# SWI/SNF related, matrix associated, actin dependent regulator of chromatin, subfamily a, member 2 (SMARCA2) in Gallus gallus

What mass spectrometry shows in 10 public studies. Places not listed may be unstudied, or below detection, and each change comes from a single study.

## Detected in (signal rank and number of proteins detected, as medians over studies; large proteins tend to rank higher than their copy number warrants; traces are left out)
bursa of Fabricius (Gallus gallus with Reticuloendotheliosis virus) — no. 200 of 5600 (1 study)
DT40 cells — no. 850 of 5100 (2 studies, 820 to 880)
chondrogenic micromass culture — no. 1100 of 5900 (1 study)
embryonic fibroblasts — no. 1100 of 2300 (1 study)
brain — no. 2300 of 6300 (1 study)
liver — no. 2200 of 5300 (1 study)
midbrain — no. 2700 of 5800 (1 study)

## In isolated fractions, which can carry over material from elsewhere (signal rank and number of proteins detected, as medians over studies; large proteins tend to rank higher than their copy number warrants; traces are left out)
DT40 cells, chromatin — no. 190 of 4200 (1 study)
cultured cells, chromosome scaffold — no. 55 of 300 (1 study)

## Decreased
chondrogenic micromass cultures from chicken embryonic limb bud chondroprogenitor cells; day 15 vs day 1 of chondrogenic culture: 3.7-fold (n=3)
chondrogenic micromass cultures from chicken embryonic limb bud chondroprogenitor cells; day 6 vs day 1 of chondrogenic culture: 1.6-fold (n=3)

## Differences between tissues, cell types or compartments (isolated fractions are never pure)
Gallus gallus embryo cells; migrasomes (collagen) vs cell body: 1.9-fold lower (n=3)
Gallus gallus embryo cells; migrasomes (trypsin) vs cell body: 1.9-fold lower (n=2)